# Zea mays aoc – allene-oxide cyclase [Q6RW09]

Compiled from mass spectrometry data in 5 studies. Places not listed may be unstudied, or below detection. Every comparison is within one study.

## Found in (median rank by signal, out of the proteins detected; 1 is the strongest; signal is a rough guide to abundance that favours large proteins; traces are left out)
- root [#330 of 1000 (4 studies, 210 to 570)]
- root (Zea mays with Herbaspirillum seropedicae) [#390 of 1000 (1 study)]
- leaf [#560 of 1500 (1 study)]